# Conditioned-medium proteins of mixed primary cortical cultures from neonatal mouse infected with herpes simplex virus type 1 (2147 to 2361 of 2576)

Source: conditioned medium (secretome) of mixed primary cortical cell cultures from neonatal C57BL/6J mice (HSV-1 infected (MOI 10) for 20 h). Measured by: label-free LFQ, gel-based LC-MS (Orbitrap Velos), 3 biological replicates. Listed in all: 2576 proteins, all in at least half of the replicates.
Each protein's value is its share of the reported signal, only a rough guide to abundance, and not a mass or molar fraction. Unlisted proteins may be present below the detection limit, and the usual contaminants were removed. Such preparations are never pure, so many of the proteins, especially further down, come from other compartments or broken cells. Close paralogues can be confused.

* Thumpd3 [7.7 ppm, detected in 2 of 3, annotated in: cytoplasm]
* Snrpc [7.7 ppm, detected in 2 of 3, annotated in: nucleus]
* Mmab [7.7 ppm, detected in 2 of 3, annotated in: mitochondrion]
* Dync1li1 [7.7 ppm, detected in 2 of 3, annotated in: cytoplasm and chromosome]
* Golga5 [7.7 ppm, detected in 2 of 3, annotated in: Golgi]
* Cdk5 [7.6 ppm, annotated in: nucleus and cytoplasm]
* Hmox2 [7.6 ppm, detected in 2 of 3, annotated in: microsome membrane and endoplasmic reticulum]
* As3mt [7.6 ppm, detected in 2 of 3, annotated in: cytoplasm and cytosol]
* Ssu72 [7.6 ppm, detected in 2 of 3, annotated in: nucleus and cytoplasm]
* Mcam [7.6 ppm, detected in 2 of 3, annotated in: membrane]
* Mef2c [7.6 ppm, detected in 2 of 3, annotated in: nucleus and cytoplasm]
* Cdc16 [7.6 ppm, detected in 2 of 3]
* Q9D9H8 Mitochondrial protein C2orf69 homolog [7.6 ppm, annotated in: mitochondrion]
* Gid8 [7.5 ppm, detected in 2 of 3, annotated in: cytoplasm and nucleus]
* Gbf1 [7.5 ppm, detected in 2 of 3, annotated in: Golgi and endoplasmic reticulum]
* Bcl2l1 [7.5 ppm, detected in 2 of 3, annotated in: mitochondrion and nucleus]
* Cmpk2 [7.5 ppm, annotated in: mitochondrion]
* Ccar1 [7.4 ppm, detected in 2 of 3, annotated in: cytoplasm and perinuclear region]
* Khdrbs3 [7.4 ppm, detected in 2 of 3, annotated in: nucleus]
* Psmd10 [7.4 ppm, annotated in: cytoplasm and nucleus]
* Ogdh [7.4 ppm, annotated in: mitochondrion and nucleus]
* Bacc1 [7.4 ppm, annotated in: nucleus]
* Cdk4 [7.4 ppm, detected in 2 of 3, annotated in: cytoplasm and nucleus]
* Phf6 [7.4 ppm, annotated in: nucleus and nucleolus]
* Ap3m2 [7.4 ppm, detected in 2 of 3, annotated in: Golgi and cytoplasmic vesicle membrane]
* Arfgap1 [7.3 ppm, detected in 2 of 3, annotated in: cytoplasm and Golgi]
* Aip [7.3 ppm, detected in 2 of 3, annotated in: cytoplasm]
* Thoc3 [7.3 ppm, detected in 2 of 3, annotated in: nucleus]
* Enpp5 [7.3 ppm, detected in 2 of 3, annotated in: secreted and membrane]
* Map7d1 [7.3 ppm, detected in 2 of 3, annotated in: cytoplasm and cytoskeleton]
* Drap1 [7.3 ppm, detected in 2 of 3, annotated in: nucleus]
* Pitrm1 [7.2 ppm, annotated in: mitochondrion]
* Hdhd3 [7.2 ppm, detected in 2 of 3]
* Pcdh17 [7.2 ppm, detected in 2 of 3]
* Cd2bp2 [7.2 ppm, detected in 2 of 3, annotated in: cytoplasm and nucleus]
* Srsf6 [7.2 ppm, detected in 2 of 3, annotated in: nucleus]
* Adpgk [7.2 ppm, detected in 2 of 3, annotated in: secreted]
* Ap3b1 [7.2 ppm, annotated in: cytoplasmic vesicle and clathrin-coated vesicle membrane]
* Srrm1 [7.2 ppm, annotated in: nucleus]
* Exoc3 [7.1 ppm, detected in 2 of 3, annotated in: cytoplasm and perinuclear region]
* Usp15 [7.1 ppm, detected in 2 of 3, annotated in: cytoplasm and nucleus]
* Lcmt1 [7.1 ppm, detected in 2 of 3]
* Srrm2 [7.1 ppm, detected in 2 of 3, annotated in: nucleus]
* Limch1 [7.1 ppm, detected in 2 of 3, annotated in: cytoplasm and cytoskeleton]
* Fgfr1 [7.1 ppm, detected in 2 of 3, annotated in: cell membrane and nucleus]
* Eif4ebp2 [7.1 ppm, annotated in: cytoplasm and nucleus]
* Commd9 [7.1 ppm, annotated in: nucleus and cytoplasmic vesicle]
* Fuca1 [7.1 ppm, detected in 2 of 3, annotated in: lysosome]
* Rbm39 [7.1 ppm, detected in 2 of 3, annotated in: nucleus]
* Dpy30 [7 ppm, detected in 2 of 3, annotated in: nucleus and Golgi]
* Grhpr [7 ppm, detected in 2 of 3]
* Chmp2a [7 ppm, detected in 2 of 3, annotated in: late endosome membrane and cytoplasm]
* Canx [7 ppm, annotated in: endoplasmic reticulum and mitochondrion]
* Actr3b [7 ppm, detected in 2 of 3, annotated in: cytoplasm and cytoskeleton]
* FAM120A [7 ppm, detected in 2 of 3, annotated in: cytoplasm and cell membrane]
* Slitrk1 [7 ppm, detected in 2 of 3, annotated in: membrane and secreted]
* Pxdn [7 ppm, detected in 2 of 3, annotated in: secreted and extracellular space]
* Pacs1 [7 ppm, detected in 2 of 3, annotated in: Golgi]
* Sumf2 [7 ppm, detected in 2 of 3, annotated in: endoplasmic reticulum]
* Tox/Tox3/Tox4 [7 ppm, annotated in: nucleus]
* Pcca [7 ppm, detected in 2 of 3, annotated in: mitochondrion]
* Fam91a1 [6.9 ppm, detected in 2 of 3, annotated in: Golgi and cytoplasmic vesicle]
* Txnl4a [6.9 ppm, annotated in: nucleus]
* Mcm5 [6.9 ppm, detected in 2 of 3, annotated in: nucleus and chromosome]
* Rgs10 [6.8 ppm, annotated in: cytoplasm and cytosol]
* Apba1 [6.8 ppm, detected in 2 of 3, annotated in: cytoplasm and perinuclear region]
* Hid1 [6.8 ppm, detected in 2 of 3, annotated in: cytoplasm and Golgi]
* Eif4a3 [6.7 ppm, annotated in: nucleus and cytoplasm]
* Dlg4 [6.7 ppm, annotated in: cell membrane and postsynaptic density]
* Tars3 [6.7 ppm, detected in 2 of 3, annotated in: cytoplasm and nucleus]
* Zranb2 [6.7 ppm, detected in 2 of 3, annotated in: nucleus]
* Nup93 [6.7 ppm, detected in 2 of 3, annotated in: nucleus and nuclear pore complex]
* Nup153 [6.6 ppm, detected in 2 of 3, annotated in: nucleus and nuclear pore complex]
* Nup210 [6.6 ppm, annotated in: nucleus and nuclear pore complex]
* Ttc1 [6.6 ppm]
* Rdh11 [6.6 ppm, detected in 2 of 3, annotated in: endoplasmic reticulum]
* Nup37 [6.6 ppm, detected in 2 of 3, annotated in: chromosome and centromere]
* Vps35l [6.6 ppm, detected in 2 of 3, annotated in: membrane and endosome]
* Rbm17 [6.6 ppm, detected in 2 of 3, annotated in: nucleus]
* Rtcb [6.5 ppm, detected in 2 of 3, annotated in: nucleus and cytoplasm]
* Fam169a [6.5 ppm, detected in 2 of 3, annotated in: nucleus]
* Mtres1 [6.5 ppm, annotated in: mitochondrion]
* Rap2a [6.5 ppm, annotated in: midbody and cell projection]
* Akr1e2 [6.5 ppm, detected in 2 of 3, annotated in: cytoplasm]
* Vamp7 [6.5 ppm, annotated in: cytoplasmic vesicle and secretory vesicle membrane]
* Golga2 [6.4 ppm, detected in 2 of 3, annotated in: Golgi and endoplasmic reticulum]
* Ergic3 [6.4 ppm, detected in 2 of 3, annotated in: endoplasmic reticulum and Golgi]
* Txlna [6.4 ppm, detected in 2 of 3]
* Idh3b [6.3 ppm]
* Ube2j1 [6.3 ppm, detected in 2 of 3, annotated in: endoplasmic reticulum]
* Top3b [6.3 ppm, detected in 2 of 3]
* Rab18 [6.3 ppm, annotated in: endoplasmic reticulum and Golgi]
* Swap70 [6.3 ppm, detected in 2 of 3, annotated in: cytoplasm and cell membrane]
* Akt2 [6.3 ppm, detected in 2 of 3, annotated in: cytoplasm and nucleus]
* Atp6v0d1 [6.3 ppm, detected in 2 of 3, annotated in: membrane and lysosome]
* Phb2 [6.2 ppm, annotated in: mitochondrion and cytoplasm]
* Hsd17b10 [6.2 ppm, annotated in: mitochondrion]
* Commd2 [6.2 ppm, detected in 2 of 3, annotated in: cytoplasm]
* Gng2 [6.2 ppm, detected in 2 of 3, annotated in: cell membrane]
* Nolc1 [6.2 ppm, annotated in: nucleus and nucleolus]
* Trappc6b [6.2 ppm, detected in 2 of 3, annotated in: Golgi and endoplasmic reticulum]
* Uba6 [6.1 ppm, detected in 2 of 3]
* Nek9 [6.1 ppm, detected in 2 of 3, annotated in: cytoplasm and nucleus]
* Eef1e1 [6.1 ppm, detected in 2 of 3, annotated in: cytoplasm and nucleus]
* Gdpd1 [6.1 ppm, detected in 2 of 3, annotated in: cytoplasm and membrane]
* Erbb4/Erbb2 [6 ppm, detected in 2 of 3, annotated in: cell membrane and nucleus]
* Zbtb18 [6 ppm, detected in 2 of 3, annotated in: nucleus]
* Chmp3 [6 ppm, detected in 2 of 3, annotated in: cytoplasm and cytosol]
* Luc7l3 [6 ppm, detected in 2 of 3, annotated in: nucleus]
* Atp5me [5.9 ppm, annotated in: mitochondrion]
* Slc25a3 [5.9 ppm, annotated in: mitochondrion]
* Cenpv [5.9 ppm, detected in 2 of 3, annotated in: chromosome and centromere]
* Flot1 [5.8 ppm, detected in 2 of 3, annotated in: cell membrane and endosome]
* Wdr48 [5.8 ppm, detected in 2 of 3, annotated in: nucleus and cytoplasm]
* Ptges3 [5.7 ppm, detected in 2 of 3, annotated in: cytoplasm]
* Rps27l [5.7 ppm, detected in 2 of 3]
* Gar1 [5.7 ppm, detected in 2 of 3, annotated in: nucleus and nucleolus]
* Nt5dc3 [5.7 ppm, detected in 2 of 3]
* Jam3 [5.7 ppm, detected in 2 of 3, annotated in: cell membrane and cell junction]
* Tmed9 [5.7 ppm, detected in 2 of 3, annotated in: endoplasmic reticulum and Golgi]
* Gna11 [5.7 ppm, detected in 2 of 3, annotated in: cell membrane and cytoplasm]
* Gria1 [5.7 ppm]
* Fahd2a [5.6 ppm, detected in 2 of 3, annotated in: mitochondrion]
* Xpot [5.6 ppm, detected in 2 of 3, annotated in: nucleus and cytoplasm]
* Mgrn1 [5.6 ppm, detected in 2 of 3, annotated in: early endosome and cytoplasm]
* Arfgap3 [5.6 ppm, detected in 2 of 3, annotated in: cytoplasm and Golgi]
* Srsf4 [5.6 ppm, detected in 2 of 3, annotated in: nucleus]
* Mgat2 [5.6 ppm, detected in 2 of 3, annotated in: Golgi]
* Nup98 [5.6 ppm, detected in 2 of 3, annotated in: nucleus and nuclear pore complex]
* Chga [5.6 ppm, detected in 2 of 3, annotated in: cytoplasmic vesicle and secretory vesicle]
* Tp53rkb [5.6 ppm, annotated in: nucleus]
* Pam [5.5 ppm, detected in 2 of 3, annotated in: cytoplasmic vesicle and secretory vesicle membrane]
* Ripk1 [5.5 ppm, detected in 2 of 3, annotated in: cytoplasm and cell membrane]
* Sema4b [5.5 ppm, detected in 2 of 3, annotated in: membrane]
* Gstk1 [5.5 ppm, detected in 2 of 3, annotated in: mitochondrion]
* Lss [5.5 ppm, annotated in: endoplasmic reticulum]
* Ppfia2 [5.4 ppm, detected in 2 of 3, annotated in: cytoplasm and cell surface]
* Rab31 [5.4 ppm, annotated in: early endosome and Golgi]
* Opcml [5.4 ppm]
* Adam22 [5.4 ppm, detected in 2 of 3, annotated in: cell membrane and cell projection]
* Gstz1 [5.3 ppm, detected in 2 of 3, annotated in: cytoplasm]
* Immt [5.3 ppm, annotated in: mitochondrion]
* Plxna1 [5.3 ppm, detected in 2 of 3, annotated in: cell membrane]
* Sra1 [5.3 ppm, detected in 2 of 3, annotated in: nucleus and cytoplasm]
* Adnp [5.3 ppm, detected in 2 of 3, annotated in: nucleus and chromosome]
* Poglut1 [5.3 ppm, detected in 2 of 3, annotated in: endoplasmic reticulum]
* Gcn1 [5.3 ppm, detected in 2 of 3, annotated in: cytoplasm]
* Nhlrc2 [5.3 ppm, detected in 2 of 3, annotated in: cytoplasm and cytosol]
* Gpx4 [5.2 ppm, annotated in: mitochondrion and cytoplasm]
* Sugp2 [5.2 ppm, detected in 2 of 3, annotated in: nucleus]
* Trmt61a [5.1 ppm, detected in 2 of 3, annotated in: nucleus]
* Paox [5.1 ppm, detected in 2 of 3, annotated in: peroxisome and cytoplasm]
* Pds5a [5.1 ppm, detected in 2 of 3, annotated in: nucleus]
* Yeats4 [5.1 ppm, annotated in: nucleus]
* Emd [5.1 ppm, detected in 2 of 3, annotated in: nucleus]
* Cacna2d1 [5.1 ppm, detected in 2 of 3, annotated in: membrane and cell membrane]
* Renbp [5 ppm, detected in 2 of 3]
* Anxa3 [5 ppm, detected in 2 of 3]
* Ndufa2 [4.9 ppm, annotated in: mitochondrion]
* Sema5b [4.9 ppm, detected in 2 of 3, annotated in: membrane]
* Zc3h4 [4.9 ppm, detected in 2 of 3, annotated in: chromosome]
* Ncam2 [4.9 ppm, detected in 2 of 3, annotated in: cell membrane]
* Lrrc57 [4.9 ppm, annotated in: membrane]
* Gria2 [4.9 ppm, detected in 2 of 3, annotated in: cell membrane and postsynaptic cell membrane]
* Slc2a1 [4.9 ppm, detected in 2 of 3, annotated in: cell membrane and photoreceptor inner segment]
* Ppfia3 [4.9 ppm, detected in 2 of 3, annotated in: cytoplasm and cytoplasmic vesicle]
* Hspa2 [4.9 ppm, detected in 2 of 3, annotated in: cytoplasm and cytoskeleton]
* Ubxn4 [4.9 ppm, detected in 2 of 3, annotated in: endoplasmic reticulum and nucleus]
* Epb41 [4.9 ppm, detected in 2 of 3, annotated in: nucleus and cytoplasm]
* Rnf181 [4.8 ppm, detected in 2 of 3]
* Rpap3 [4.8 ppm, detected in 2 of 3]
* Spryd7 [4.8 ppm, detected in 2 of 3]
* Camsap2 [4.8 ppm, detected in 2 of 3, annotated in: cytoplasm and cytoskeleton]
* Jam2 [4.8 ppm, detected in 2 of 3, annotated in: cell membrane and cell junction]
* Sgce [4.8 ppm, annotated in: cell membrane and sarcolemma]
* Mxra8 [4.8 ppm, detected in 2 of 3, annotated in: cell membrane and cell junction]
* Clint1 [4.8 ppm, annotated in: cytoplasm and perinuclear region]
* Fhl3 [4.8 ppm, detected in 2 of 3, annotated in: nucleus and cytoplasm]
* Stmn3 [4.8 ppm, detected in 2 of 3, annotated in: Golgi and cell projection]
* Ptp4a2 [4.8 ppm, detected in 2 of 3, annotated in: cell membrane and early endosome]
* Wdr37 [4.8 ppm, detected in 2 of 3, annotated in: cytoplasm and nucleus]
* Etfb [4.7 ppm, annotated in: mitochondrion]
* Hadhb [4.7 ppm, detected in 2 of 3, annotated in: mitochondrion and endoplasmic reticulum]
* Mrpl39 [4.7 ppm, detected in 2 of 3, annotated in: mitochondrion]
* Qsox1 [4.7 ppm, detected in 2 of 3, annotated in: Golgi and secreted]
* Akap12 [4.7 ppm, detected in 2 of 3, annotated in: cytoplasm and cytoskeleton]
* Ccdc134 [4.7 ppm, detected in 2 of 3, annotated in: endoplasmic reticulum and secreted]
* Acsf3 [4.7 ppm, detected in 2 of 3, annotated in: mitochondrion]
* Elp2 [4.7 ppm, detected in 2 of 3, annotated in: cytoplasm and nucleus]
* Pcid2 [4.6 ppm, detected in 2 of 3, annotated in: cytoplasm and nucleus]
* Q8C3W1 Uncharacterized protein C1orf198 homolog [4.6 ppm, detected in 2 of 3, annotated in: cytoplasm]
* Ndufs4 [4.6 ppm, detected in 2 of 3, annotated in: mitochondrion]
* Pacsin1 [4.6 ppm, detected in 2 of 3, annotated in: cytoplasm and cell projection]
* Maged1 [4.6 ppm, detected in 2 of 3, annotated in: nucleus and cytoplasm]
* Ndufa13 [4.6 ppm, annotated in: mitochondrion and nucleus]
* Prpf31 [4.6 ppm, detected in 2 of 3, annotated in: nucleus and cajal body]
* Serpinb9 [4.6 ppm, detected in 2 of 3]
* Lamtor4 [4.6 ppm, detected in 2 of 3, annotated in: lysosome]
* Loxl3 [4.6 ppm, detected in 2 of 3, annotated in: secreted and extracellular space]
* Ccdc50 [4.5 ppm, detected in 2 of 3, annotated in: cytoplasm]
* Lonp1 [4.5 ppm, detected in 2 of 3, annotated in: mitochondrion]
* Padi2 [4.5 ppm, detected in 2 of 3, annotated in: cytoplasm]
* Galc [4.5 ppm, detected in 2 of 3, annotated in: lysosome]
* Decr1 [4.5 ppm, annotated in: mitochondrion]
* Spats2 [4.5 ppm, detected in 2 of 3, annotated in: cytoplasm]
* Mcm4 [4.5 ppm, detected in 2 of 3, annotated in: nucleus and chromosome]
* Msto1 [4.5 ppm, detected in 2 of 3, annotated in: mitochondrion and cytoplasm]
* Aldh16a1 [4.5 ppm, detected in 2 of 3]
* Commd1 [4.5 ppm, detected in 2 of 3, annotated in: nucleus and cytoplasm]
* Plxna4 [4.4 ppm, detected in 2 of 3, annotated in: cell membrane]
* Ddi2 [4.4 ppm, detected in 2 of 3, annotated in: cytoplasm and cytosol]
* Rnf214 [4.4 ppm, detected in 2 of 3]
* Shmt2 [4.4 ppm, detected in 2 of 3, annotated in: mitochondrion and cytoplasm]
* Tm7sf3 [4.4 ppm, detected in 2 of 3, annotated in: cell membrane]
* Cyb5b [4.4 ppm, detected in 2 of 3, annotated in: mitochondrion]